Saccharomyces cerevisiae YIP4 Protein YIP4

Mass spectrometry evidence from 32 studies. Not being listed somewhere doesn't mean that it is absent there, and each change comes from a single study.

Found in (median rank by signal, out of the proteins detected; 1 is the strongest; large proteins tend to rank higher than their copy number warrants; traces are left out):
  cultured cells: #1800 of 3800 (25 studies, middle half 1400 to 2000)
  colonies: #1700 of 2500 (1 study)

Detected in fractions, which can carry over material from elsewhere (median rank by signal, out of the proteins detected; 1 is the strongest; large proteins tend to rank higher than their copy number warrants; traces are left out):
  cultured cells, 24,000 g pellet: #380 of 3400 (1 study)
  cultured cells, 12,000 g pellet: #510 of 3600 (1 study)
  cultured cells, 78,000 g pellet: #700 of 2800 (1 study)

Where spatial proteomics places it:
  Golgi apparatus: yeast cells

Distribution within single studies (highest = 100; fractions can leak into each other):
  fractions of cultured cells: 24,000 g pellet 100, 12,000 g pellet 76, 78,000 g pellet 32, 6,000 g pellet 25, down to cytosol 3

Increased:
  tunicamycin (4 h) vs untreated, in wild-type Saccharomyces cerevisiae cells grown in SCD medium: 1.7x (n=4)
  vps1 deletion vs wild type, in vacuoles isolated from Saccharomyces cerevisiae cells: 3.1x (n=3)

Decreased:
  Hsf1 depletion with Msn2/Msn4 deletion vs wild type, at 37 °C for 60 min, in Saccharomyces cerevisiae cells: 1.7x (n=3)
  desiccated and rehydrated soluble fraction vs total lysate, in clarified lysate of Saccharomyces cerevisiae BY4742 cells from log-phase culture: 1.8x (n=3)

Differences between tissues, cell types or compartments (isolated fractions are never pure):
  Elo3-isolated ER membranes vs whole cell lysate, in Saccharomyces cerevisiae cells expressing Elo3 bait grown in SCD complete medium: 9.6x higher (n=3)
  Rtn1-isolated ER membranes vs whole cell lysate, in Saccharomyces cerevisiae cells expressing Rtn1 bait grown in SCD complete medium: 9.4x higher (n=3)